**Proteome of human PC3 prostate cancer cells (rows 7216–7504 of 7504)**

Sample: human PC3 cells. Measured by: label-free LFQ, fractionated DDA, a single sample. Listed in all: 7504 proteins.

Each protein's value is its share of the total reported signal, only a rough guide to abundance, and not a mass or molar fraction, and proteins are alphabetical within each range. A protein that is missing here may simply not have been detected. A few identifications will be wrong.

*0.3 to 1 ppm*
  ABCA2 (ATP-binding cassette sub-family A member 2) [Q9BZC7]
  ABL2 (Tyrosine-protein kinase ABL2) [P42684]
  ADCY6 (Adenylate cyclase type 6) [O43306]
  ADGRG1 (Adhesion G-protein coupled receptor G1) [Q9Y653]
  ADNP2 (Activity-dependent neuroprotector homeobox protein 2) [Q6IQ32]
  AMBRA1 (Activating molecule in BECN1-regulated autophagy protein 1) [Q9C0C7]
  AMOTL2 (Angiomotin-like protein 2) [Q9Y2J4]
  ANKS3 (Ankyrin repeat and SAM domain-containing protein 3) [Q6ZW76]
  APBB2 (Amyloid beta precursor protein binding family B member 2) [Q92870]
  APPBP2 (Amyloid protein-binding protein 2) [Q92624]
  ARB2A (Cotranscriptional regulator ARB2A) [Q8WUF8]
  ARHGAP26 (Rho GTPase-activating protein 26) [Q9UNA1]
  ARHGAP32 (Rho GTPase-activating protein 32) [A7KAX9]
  ARHGEF17 (Rho guanine nucleotide exchange factor 17) [Q96PE2]
  ARHGEF3 (Rho guanine nucleotide exchange factor 3) [Q9NR81]
  ARV1 (Protein ARV1) [Q9H2C2]
  ASB1 (Ankyrin repeat and SOCS box protein 1) [Q9Y576]
  ATAD5 (ATPase family AAA domain-containing protein 5) [Q96QE3]
  ATF6B (Cyclic AMP-dependent transcription factor ATF-6 beta) [Q99941]
  ATG4C (Cysteine protease ATG4C) [Q96DT6]
  ATP8B2 (Phospholipid-transporting ATPase ID) [P98198]
  AXIN1 (Axin-1) [O15169]
  B3GNT3 (N-acetyllactosaminide beta-1,3-N-acetylglucosaminyltransferase 3) [Q9Y2A9]
  B4DYS2 (cDNA FLJ53246, moderately similar to Zinc finger protein 451)
  B4E138 (cDNA FLJ50940, highly similar to PHD finger protein 6)
  BACH1 (Transcription regulator protein BACH1) [O14867]
  BBS7 (BBSome complex member BBS7) [Q8IWZ6]
  BBS9 (Protein PTHB1) [Q3SYG4]
  BICC1 (Protein bicaudal C homolog 1) [Q9H694]
  BICRA (BRD4-interacting chromatin-remodeling complex-associated protein) [Q9NZM4]
  BMPR1A (Bone morphogenetic protein receptor type-1A) [P36894]
  BRD9 (Bromodomain-containing protein 9) [Q9H8M2]
  BTD (Biotinidase) [P43251]
  C19orf12 (Protein C19orf12) [Q9NSK7]
  C2CD3 (C2 domain-containing protein 3) [Q4AC94]
  C6orf136 (Uncharacterized protein C6orf136) [Q5SQH8]
  CACNB2 (Calcium voltage-gated channel auxiliary subunit beta 2) [A0A2R8YFX9]
  CBARP (Voltage-dependent calcium channel beta subunit-associated regulatory protein) [Q8N350]
  CCDC71 (Coiled-coil domain-containing protein 71) [Q8IV32]
  CDCA7L (Cell division cycle-associated 7-like protein) [Q96GN5]
  CENPA (Histone H3-like centromeric protein A) [P49450]
  CENPN (Centromere protein N) [Q96H22]
  CENPP (Centromere protein P) [Q6IPU0]
  CEP350 (Centrosome-associated protein 350) [Q5VT06]
  CEP72 (Centrosomal protein of 72 kDa) [Q9P209]
  CHIC2 (Cysteine-rich hydrophobic domain-containing protein 2) [Q9UKJ5]
  CHKB (Choline/ethanolamine kinase) [Q9Y259]
  CLCN2 (Chloride channel protein 2) [P51788]
  CMTR2 (Cap-specific mRNA (nucleoside-2'-O-)-methyltransferase 2) [Q8IYT2]
  CORO2A (Coronin-2A) [Q92828]
  CPA4 (Carboxypeptidase A4) [Q9UI42]
  CSGALNACT2 (Chondroitin sulfate N-acetylgalactosaminyltransferase 2) [Q8N6G5]
  CYREN (Cell cycle regulator of non-homologous end joining) [Q9BWK5]
  CYTH3 (Cytohesin-3) [O43739]
  DCP2 (m7GpppN-mRNA hydrolase) [Q8IU60]
  DDR1 (Epithelial discoidin domain-containing receptor 1) [Q08345]
  DENND1A (DENN domain-containing protein 1A) [Q8TEH3]
  DEPDC5 (GATOR1 complex protein DEPDC5) [O75140]
  DGCR2 (Integral membrane protein DGCR2/IDD) [P98153]
  DGKE (Diacylglycerol kinase epsilon) [P52429]
  DOCK11 (Dedicator of cytokinesis protein 11) [Q5JSL3]
  DOLK (Dolichol kinase) [Q9UPQ8]
  DROSHA (Ribonuclease 3) [Q9NRR4]
  DYNC2I2 (Cytoplasmic dynein 2 intermediate chain 2) [Q96EX3]
  DYNLT2B (Dynein light chain Tctex-type protein 2B) [Q8WW35]
  E2F5 (Transcription factor E2F5) [Q15329]
  EEIG2 (EEIG family member 2) [Q5T8I3]
  ELF1 (ETS-related transcription factor Elf-1) [P32519]
  ELK3 (ETS domain-containing protein Elk-3) [P41970]
  ELL2 (RNA polymerase II elongation factor ELL2) [O00472]
  EP300 (Histone acetyltransferase p300) [Q09472]
  EPB41L4B (Band 4.1-like protein 4B) [Q9H329]
  EPC2 (Enhancer of polycomb homolog 2) [Q52LR7]
  ERCC5 (DNA excision repair protein ERCC-5) [P28715]
  ESCO1 (N-acetyltransferase ESCO1) [Q5FWF5]
  ETV6 (Transcription factor ETV6) [P41212]
  FA2H (Fatty acid 2-hydroxylase) [Q7L5A8]
  FAM118A (Protein FAM118A) [Q9NWS6]
  FAM171A1 (Protein FAM171A1) [Q5VUB5]
  FAM20B (Glycosaminoglycan xylosylkinase) [O75063]
  FAM76A (Protein FAM76A) [Q8TAV0]
  FANCB (Fanconi anemia group B protein) [Q8NB91]
  FBXL3 (F-box/LRR-repeat protein 3) [Q9UKT7]
  FBXL4 (F-box/LRR-repeat protein 4) [Q9UKA2]
  FBXO30 (F-box only protein 30) [Q8TB52]
  FBXO46 (F-box only protein 46) [Q6PJ61]
  FHIP1A (FHF complex subunit HOOK-interacting protein 1A) [Q05DH4]
  FHIT (Bis(5'-adenosyl)-triphosphatase) [P49789]
  FLJ13052 (FLJ13052 protein) [Q6PJ22]
  GAS2L1 (GAS2-like protein 1) [Q99501]
  GEN1 (Flap endonuclease GEN homolog 1) [Q17RS7]
  GFOD1 (Glucose-fructose oxidoreductase domain-containing protein 1) [Q9NXC2]
  GPBP1L1 (Vasculin-like protein 1) [Q9HC44]
  GRAMD4 (GRAM domain-containing protein 4) [Q6IC98]
  HPS4 (BLOC-3 complex member HPS4) [Q9NQG7]
  HYAL2 (Hyaluronidase-2) [Q12891]
  IDUA (Alpha-L-iduronidase) [P35475]
  IFFO2 (Intermediate filament family orphan 2) [Q5TF58]
  IFT140 (Intraflagellar transport protein 140 homolog) [Q96RY7]
  IFT43 (Intraflagellar transport protein 43 homolog) [Q96FT9]
  IFT57 (Intraflagellar transport protein 57 homolog) [Q9NWB7]
  IFT70B/IFT70A (Intraflagellar transport protein 70B) [Q8N4P2]
  IL10RB (Interleukin-10 receptor subunit beta) [Q08334]
  IL13RA1 (Interleukin-13 receptor subunit alpha-1) [P78552]
  IPP (Actin-binding protein IPP) [Q9Y573]
  ITGB4 (Integrin beta) [A0A024R8N2]
  ITPKC (Inositol-trisphosphate 3-kinase C) [Q96DU7]
  JAK2 (Tyrosine-protein kinase JAK2) [O60674]
  KCTD1 (BTB/POZ domain-containing protein KCTD1) [Q719H9]
  KDM1B (Lysine-specific histone demethylase 2) [Q8NB78]
  KDM5A (Lysine-specific demethylase 5A) [P29375]
  KHNYN (Protein KHNYN) [O15037]
  KIAA0586 (Protein TALPID3) [Q9BVV6]
  KLHL25 (Kelch-like protein 25) [Q9H0H3]
  KLHL5 (Kelch-like protein 5) [Q96PQ7]
  LAMP3 (Lysosome-associated membrane glycoprotein 3) [Q9UQV4]
  LATS1 (Serine/threonine-protein kinase LATS1) [O95835]
  LATS2 (Serine/threonine-protein kinase LATS2) [Q9NRM7]
  LCOR (Ligand-dependent corepressor) [Q96JN0]
  LENG8 (Leukocyte receptor cluster member 8) [Q96PV6]
  LIN37 (Protein lin-37 homolog) [Q96GY3]
  LPGAT1 (Acyl-CoA:lysophosphatidylglycerol acyltransferase 1) [Q92604]
  LRP12 (Low-density lipoprotein receptor-related protein 12) [Q9Y561]
  LYST (Lysosomal-trafficking regulator) [Q99698]
  MANBA (Beta-mannosidase) [O00462]
  MAP2K5 (Dual specificity mitogen-activated protein kinase kinase 5) [Q13163]
  MAP3K5 (Mitogen-activated protein kinase kinase kinase 5) [Q99683]
  MAPK8IP3 (C-Jun-amino-terminal kinase-interacting protein 3) [Q9UPT6]
  MARK4 (MAP/microtubule affinity-regulating kinase 4) [Q96L34]
  MAST3 (Microtubule-associated serine/threonine-protein kinase 3) [O60307]
  MAST4 (Microtubule-associated serine/threonine-protein kinase 4) [O15021]
  MASTL (Serine/threonine-protein kinase greatwall) [Q96GX5]
  MCM8 (DNA helicase MCM8) [Q9UJA3]
  MDK (Midkine) [P21741]
  MELK (Maternal embryonic leucine zipper kinase) [Q14680]
  METTL2A (tRNA N(3)-cytidine methyltransferase METTL2A) [Q96IZ6]
  MFGE8 (Lactadherin) [Q08431]
  MFSD12 (Major facilitator superfamily domain-containing protein 12) [Q6NUT3]
  MID1IP1 (Mid1-interacting protein 1) [Q9NPA3]
  MLH3 (DNA mismatch repair protein Mlh3) [Q9UHC1]
  MLLT11 (Protein AF1q) [Q13015]
  MLLT3 (Protein AF-9) [P42568]
  MOCOS (Molybdenum cofactor sulfurase) [Q96EN8]
  MOXD1 (DBH-like monooxygenase protein 1) [Q6UVY6]
  MSRA (Mitochondrial peptide methionine sulfoxide reductase) [Q9UJ68]
  MTFMT (Methionyl-tRNA formyltransferase, mitochondrial) [Q96DP5]
  MTFR2 (Mitochondrial fission regulator 2) [Q6P444]
  MTMR9 (Myotubularin-related protein 9) [Q96QG7]
  MYO10 (Unconventional myosin-X) [Q9HD67]
  MYO19 (Unconventional myosin-XIX) [Q96H55]
  NAB1 (NGFI-A-binding protein 1) [Q13506]
  NACC2 (Nucleus accumbens-associated protein 2) [Q96BF6]
  NAPEPLD (N-acyl-phosphatidylethanolamine-hydrolyzing phospholipase D) [Q6IQ20]
  NBR1 (Next to BRCA1 gene 1 protein) [Q14596]
  NDEL1 [A0A1G4P1I6]
  NDST1 (Bifunctional heparan sulfate N-deacetylase/N-sulfotransferase 1) [P52848]
  NGRN (Neugrin) [Q9NPE2]
  NOVA1 (RNA-binding protein Nova-1) [P51513]
  NPAS2 (Neuronal PAS domain-containing protein 2) [Q99743]
  NPHP3 (Nephrocystin-3) [Q7Z494]
  NPRL2 (GATOR1 complex protein NPRL2) [Q8WTW4]
  NR2F6 (Nuclear receptor subfamily 2 group F member 6) [P10588]
  NYNRIN (Protein NYNRIN) [Q9P2P1]
  OSER1 (Oxidative stress-responsive serine-rich protein 1) [Q9NX31]
  PACRGL (PACRG-like protein) [Q8N7B6]
  PALM3 (Paralemmin-3) [A6NDB9]
  PANK1 (Pantothenate kinase 1) [Q8TE04]
  PARP16 (Protein mono-ADP-ribosyltransferase PARP16) [Q8N5Y8]
  PBX1 (Pre-B-cell leukemia transcription factor 1) [P40424]
  PCNX3 (Pecanex-like protein 3) [Q9H6A9]
  PCNX4 (Pecanex-like protein 4) [Q63HM2]
  PDE5A (cGMP-specific 3',5'-cyclic phosphodiesterase) [O76074]
  PDP2 ([Pyruvate dehydrogenase [acetyl-transferring]]-phosphatase 2, mitochondrial) [Q9P2J9]
  PHF20 (PHD finger protein 20) [Q9BVI0]
  PIK3C2B (Phosphatidylinositol 4-phosphate 3-kinase C2 domain-containing subunit beta) [O00750]
  PIK3R1 (Phosphatidylinositol 3-kinase regulatory subunit alpha) [P27986]
  PKD2 (Polycystin-2) [Q13563]
  PLEKHH3 (Pleckstrin homology domain-containing family H member 3) [Q7Z736]
  PLXNA3 (Plexin-A3) [P51805]
  POLL (DNA polymerase lambda) [Q9UGP5]
  POLR3K (DNA-directed RNA polymerase III subunit RPC10) [Q9Y2Y1]
  PPP2R3C (Serine/threonine-protein phosphatase 2A regulatory subunit B'' subunit gamma) [Q969Q6]
  PRIMPOL (DNA-directed primase/polymerase protein) [Q96LW4]
  PRKD1 (Serine/threonine-protein kinase D1) [Q15139]
  PRPF40B (Pre-mRNA-processing factor 40 homolog B) [Q6NWY9]
  PSRC1 (Proline/serine-rich coiled-coil protein 1) [Q6PGN9]
  PYROXD1 (Pyridine nucleotide-disulfide oxidoreductase domain-containing protein 1) [Q8WU10]
  Q6ZWC0 (cDNA FLJ41343 fis, clone BRAWH2001973)
  RAB9B (Ras-related protein Rab-9B) [Q9NP90]
  RAD9A (Cell cycle checkpoint control protein RAD9A) [Q99638]
  RASA2 (Ras GTPase-activating protein 2) [Q15283]
  RAVER2 (Ribonucleoprotein PTB-binding 2) [Q9HCJ3]
  RB1CC1 (RB1-inducible coiled-coil protein 1) [Q8TDY2]
  RBBP8 (DNA endonuclease RBBP8) [Q99708]
  RCHY1 (RING finger and CHY zinc finger domain-containing protein 1) [Q96PM5]
  RFFL (E3 ubiquitin-protein ligase rififylin) [Q8WZ73]
  RFNG (Beta-1,3-N-acetylglucosaminyltransferase radical fringe) [Q9Y644]
  RGPD1/RGPD2 (RANBP2-like and GRIP domain-containing protein 1) [P0DJD0]
  RGS14 (Regulator of G-protein signaling 14) [O43566]
  RILPL2 (RILP-like protein 2) [Q969X0]
  RLIM (E3 ubiquitin-protein ligase RLIM) [Q9NVW2]
  RNF10 (E3 ubiquitin-protein ligase RNF10) [Q8N5U6]
  RNF135 (E3 ubiquitin-protein ligase RNF135) [Q8IUD6]
  RNF138 (E3 ubiquitin-protein ligase RNF138) [Q8WVD3]
  RNF168 (E3 ubiquitin-protein ligase RNF168) [Q8IYW5]
  ROR1 (Inactive tyrosine-protein kinase transmembrane receptor ROR1) [Q01973]
  SAMD12 (Sterile alpha motif domain-containing protein 12) [Q8N8I0]
  SAP30L (Histone deacetylase complex subunit SAP30L) [Q9HAJ7]
  SBF2 (Myotubularin-related protein 13) [Q86WG5]
  SENP7 (Sentrin-specific protease 7) [Q9BQF6]
  SERAC1 (Protein SERAC1) [Q96JX3]
  SESTD1 (SEC14 domain and spectrin repeat-containing protein 1) [Q86VW0]
  SH3GL2 (Endophilin-A1) [Q99962]
  SIK2 (Serine/threonine-protein kinase SIK2) [Q9H0K1]
  SIX5 (Homeobox protein SIX5) [Q8N196]
  SLC35D2 (Nucleotide sugar transporter SLC35D2) [Q76EJ3]
  SLC66A3 (Solute carrier family 66 member 3) [Q8N755]
  SLC9A8 (Sodium/hydrogen exchanger 8) [Q9Y2E8]
  SLFN11 (Schlafen family member 11) [Q7Z7L1]
  SLITRK6 (SLIT and NTRK-like protein 6) [Q9H5Y7]
  SOX12 (Transcription factor SOX-12) [O15370]
  SPAST (Spastin) [Q9UBP0]
  SPINT1 (Kunitz-type protease inhibitor 1) [O43278]
  ST3GAL4 (CMP-N-acetylneuraminate-beta-galactosamide-alpha-2,3-sialyltransferase 4) [Q11206]
  STEAP2 (Metalloreductase STEAP2) [Q8NFT2]
  SUPT20H (Transcription factor SPT20 homolog) [Q8NEM7]
  SYDE1 (Rho GTPase-activating protein SYDE1) [Q6ZW31]
  SYT1 (Synaptotagmin-1) [P21579]
  TAF11 (Transcription initiation factor TFIID subunit 11) [Q15544]
  TAF9B (Transcription initiation factor TFIID subunit 9B) [Q9HBM6]
  TBC1D1 (TBC1 domain family member 1) [Q86TI0]
  TBC1D12 (TBC1 domain family member 12) [O60347]
  TBC1D16 (TBC1 domain family member 16) [Q8TBP0]
  TBC1D31 (TBC1 domain family member 31) [Q96DN5]
  TBCK (TBC domain-containing protein kinase-like protein) [Q8TEA7]
  TBKBP1 (TANK-binding kinase 1-binding protein 1) [A7MCY6]
  TBX2 (T-box transcription factor TBX2) [Q13207]
  TCAIM (T-cell activation inhibitor, mitochondrial) [Q8N3R3]
  TCHP (Trichoplein keratin filament-binding protein) [Q9BT92]
  TEAD3 (Transcriptional enhancer factor TEF-5) [Q99594]
  TEDC1 (Tubulin epsilon and delta complex protein 1) [Q86SX3]
  TEP1 (Telomerase protein component 1) [Q99973]
  TERF1 (Telomeric repeat-binding factor 1) [P54274]
  TGFB1 (Transforming growth factor beta-1 proprotein) [P01137]
  TICAM1 (TIR domain-containing adapter molecule 1) [Q8IUC6]
  TMC7 (Transmembrane channel-like protein 7) [Q7Z402]
  TMEM39B (Transmembrane protein 39B) [Q9GZU3]
  TMEM67 (Meckelin) [Q5HYA8]
  TNS2 (Tensin-2) [Q63HR2]
  TOR2A (Torsin-2A) [Q5JU69]
  TRAF3 (TNF receptor-associated factor 3) [Q13114]
  TRIM2 (Tripartite motif-containing protein 2) [Q9C040]
  TRPM7 (Transient receptor potential cation channel subfamily M member 7) [Q96QT4]
  TRPV4 (Transient receptor potential cation channel subfamily V member 4) [Q9HBA0]
  TUBE1 (Tubulin epsilon chain) [Q9UJT0]
  TWNK (Twinkle mtDNA helicase) [Q96RR1]
  UBN2 (Ubinuclein-2) [Q6ZU65]
  USP20 (Ubiquitin carboxyl-terminal hydrolase 20) [Q9Y2K6]
  UST (Uronyl 2-sulfotransferase) [Q9Y2C2]
  XPA (DNA repair protein complementing XP-A cells) [P23025]
  YDJC (Carbohydrate deacetylase) [A8MPS7]
  ZBTB17 (Zinc finger and BTB domain-containing protein 17) [Q13105]
  ZBTB2 (Zinc finger and BTB domain-containing protein 2) [Q8N680]
  ZFP30 (Zinc finger protein 30 homolog) [Q9Y2G7]
  ZFP62 (Zinc finger protein 62 homolog) [Q8NB50]
  ZFYVE9 (Zinc finger FYVE domain-containing protein 9) [O95405]
  ZHX2 (Zinc fingers and homeoboxes protein 2) [Q9Y6X8]
  ZMAT5 (Zinc finger matrin-type protein 5) [Q9UDW3]
  ZNF106 (Zinc finger protein 106) [Q9H2Y7]
  ZNF324 (Zinc finger protein 324A) [O75467]
  ZNF462 (Zinc finger protein 462) [Q96JM2]
  ZNF513 (Zinc finger protein 513) [Q8N8E2]
  ZNF616 (Zinc finger protein 616) [Q08AN1]
  ZNF618 (Zinc finger protein 618) [Q5T7W0]
  ZNF670 (Zinc finger protein 670) [Q9BS34]
  ZNF687 (Zinc finger protein 687) [Q8N1G0]
  ZNF696 (Zinc finger protein 696) [Q9H7X3]
  ZNF7 (Zinc finger protein 7) [P17097]
  ZNF711 (Zinc finger protein 711) [Q9Y462]
  ZRSR2/ZRSR2P1 (U2 small nuclear ribonucleoprotein auxiliary factor 35 kDa subunit-related protein 2) [Q15696]
  ZZZ3 (ZZ-type zinc finger-containing protein 3) [Q8IYH5]

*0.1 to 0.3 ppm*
  ABHD13 (Protein ABHD13) [Q7L211]
  ADAT1 (tRNA-specific adenosine deaminase 1) [Q9BUB4]
  ALKBH8 (tRNA (carboxymethyluridine(34)-5-O)-methyltransferase ALKBH8) [Q96BT7]
  ATAD2B (ATPase family AAA domain-containing protein 2B) [Q9ULI0]
  CDK10 (Cyclin-dependent kinase 10) [Q15131]
  ERICH1 (Glutamate-rich protein 1) [Q86X53]
  FHOD3 (FH1/FH2 domain-containing protein 3) [Q2V2M9]
  LZTS3 (Leucine zipper putative tumor suppressor 3) [O60299]